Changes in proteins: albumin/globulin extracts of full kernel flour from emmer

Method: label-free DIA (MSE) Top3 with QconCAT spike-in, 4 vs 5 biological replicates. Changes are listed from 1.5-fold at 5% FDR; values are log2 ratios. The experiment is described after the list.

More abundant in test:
F8SGM4 (Low-molecular-weight glutenin subunit): +2.0, 2/2 agree, q=0.02; PDF16 (Defensin): +1.0, 4/4 agree, q=0.03; A0A455QSC4 (Alpha-gliadin): +1.0, 4/4 agree, q=0.04; LOC123095072 (AAI domain-containing protein): +0.9, 4/4 agree, q=0.02; TRIUR3_07685 (Bifunctional inhibitor/plant lipid transfer protein/seed storage helical domain-containing protein): +0.8, 4/4 agree, q=0.05; P20159 (Defensin-like protein 2): +0.8, 4/4 agree, q=0.03; LOC123107426 (PKS_ER domain-containing protein): +0.7, 4/4 agree, q=0.009; TRITD_1Bv1G168420 (Aldo_ket_red domain-containing protein): +0.7, 4/4 agree, q=0.02; TRITD_4Bv1G040400 (Uncharacterized protein): +0.6, 4/4 agree, q=0.03.

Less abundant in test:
TRITD_1Av1G021620 (Uncharacterized protein): -2.1, 3/3 agree, q=0.009; hsp101b-A (Heat shock protein 101): -1.7, 4/4 agree, q=0.04; A0A3B5YRR0 (Chymotrypsin inhibitor-2): -1.3, 4/4 agree, q=0.009; TRITD_4Av1G243640 (Starch synthase, chloroplastic/amyloplastic): -1.2, 4/4 agree, q=0.009; A0A3B5YRZ8 (Uncharacterized protein): -1.0, 4/4 agree, q=0.009; TRITD_5Bv1G231210 (rRNA N-glycosidase): -1.0, 4/4 agree, q=0.04; LOC123134215 (lactoylglutathione lyase): -0.9, 3/3 agree, q=0.04; agpl (Glucose-1-phosphate adenylyltransferase): -0.9, 4/4 agree, q=0.04; LOC123106959 (Oleosin): -0.9, 4/4 agree, q=0.04; TRITD_1Bv1G001930 (Peptidyl-prolyl cis-trans isomerase): -0.8, 4/4 agree, q=0.009; TRITD_4Av1G212260 (Enolase_N domain-containing protein): -0.8, 4/4 agree, q=0.04; TRITD_3Av1G014740 (14_3_3 domain-containing protein): -0.8, 4/4 agree, q=0.03; A0A3B6ED63 (WHy domain-containing protein): -0.8, 4/4 agree, q=0.03; TRITD_3Bv1G245150 (ATP synthase subunit alpha): -0.8, 4/4 agree, q=0.02; TRIUR3_18141 (Chitinase 2): -0.7, 4/4 agree, q=0.02; TRITD_4Bv1G037520 (Thioredoxin domain-containing protein): -0.6, 4/4 agree, q=0.02; LOC123181082 (Malate dehydrogenase): -0.6, 4/4 agree, q=0.04; LOC123040769 (Cysteine proteinase inhibitor): -0.6, 4/4 agree, q=0.05.

The two groups: emmer grown at HOH vs OLI. The same set of emmer (Triticum dicoccum) varieties was grown at two field locations, HOH and OLI. Salt-soluble albumin and globulin proteins were extracted from whole-kernel flour and compared to see how the growing environment shapes the grain proteome, including the alpha-amylase/trypsin inhibitors.

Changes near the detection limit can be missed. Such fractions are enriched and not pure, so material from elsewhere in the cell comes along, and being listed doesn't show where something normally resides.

Grain from HOH has more gluten-type storage proteins (a low-molecular-weight glutenin subunit and an alpha-gliadin) and defensins. It has less of several metabolic and stress proteins, including heat shock protein 101, starch synthase, ADP-glucose pyrophosphorylase, enolase and malate dehydrogenase. Emmer grown at the other two sites resembles HOH more than OLI, so OLI appears to be the site that differs.